Oryza sativa Os05g0151000 (DNA-directed RNA polymerase subunit)

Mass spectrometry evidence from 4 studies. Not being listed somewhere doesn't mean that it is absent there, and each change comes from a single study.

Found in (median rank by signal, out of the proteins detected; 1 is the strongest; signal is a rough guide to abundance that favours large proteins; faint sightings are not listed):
seedling; rank 1900 of 4200 (1 study)
shoot (Oryza sativa with Rhizoctonia solani); rank 2100 of 4300 (1 study)
leaf; rank 2900 of 7000 (2 studies, 910 to 4900)
shoot; rank 2300 of 4300 (1 study)